## Elongation factor Tu (tufA), Citrobacter rodentium

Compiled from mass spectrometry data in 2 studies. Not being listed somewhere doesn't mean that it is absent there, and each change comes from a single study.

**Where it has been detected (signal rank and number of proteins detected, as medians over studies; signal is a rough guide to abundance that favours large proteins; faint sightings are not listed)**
* colon epithelium (Mus musculus with Citrobacter rodentium)  no. 1600 of 6300 (1 study)

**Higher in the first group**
* wild-type C. rodentium-attached cells (6 dpi) vs uninfected [EpCAM+ colonic epithelial cells sorted from distal colon of C57BL/6 mice]: 18× (n=3)
* CRM12 C. rodentium-attached cells (6 dpi) vs uninfected [EpCAM+ colonic epithelial cells sorted from distal colon of C57BL/6 mice]: 6.9× (n=3)
* C. rodentium-attached vs non-attached cells, wild-type infection at 6 dpi [EpCAM+ colonic epithelial cells sorted from distal colon of C57BL/6 mice]: 10× (n=3)
* C. rodentium-attached vs non-attached cells, CRM12 infection at 6 dpi [EpCAM+ colonic epithelial cells sorted from distal colon of C57BL/6 mice]: 3.8× (n=3)